# Plasmodium falciparum PF3D7_0808100 AP-3 complex subunit delta, putative

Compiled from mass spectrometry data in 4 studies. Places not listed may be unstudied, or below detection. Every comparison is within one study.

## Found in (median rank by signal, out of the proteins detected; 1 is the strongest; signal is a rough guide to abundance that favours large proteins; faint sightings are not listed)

asexual blood stage (Plasmodium falciparum with Homo sapiens) | no. 2300 of 5900 (1 study)
cultured cells | no. 1900 of 3800 (2 studies, 1500 to 2400)
gametocytes | no. 2500 of 4300 (1 study)

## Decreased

GID2 knockout vs wild type, in Plasmodium falciparum parasites in cultured human red blood cells, whole cell lysate: 1.5× (n=5)

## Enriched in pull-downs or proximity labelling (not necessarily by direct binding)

rapalog vs no rapalog (C-terminal miniTurbo), in streptavidin pull-downs from asynchronous blood-stage Plasmodium falciparum parasites with endogenously tagged AP3 mu subunit and C-terminally fused miniTurbo: 9.8× (n=2)
rapalog vs no rapalog (N-terminal miniTurbo), in streptavidin pull-downs from asynchronous blood-stage Plasmodium falciparum parasites with endogenously tagged AP3 mu subunit and N-terminally fused miniTurbo: 17× (n=2)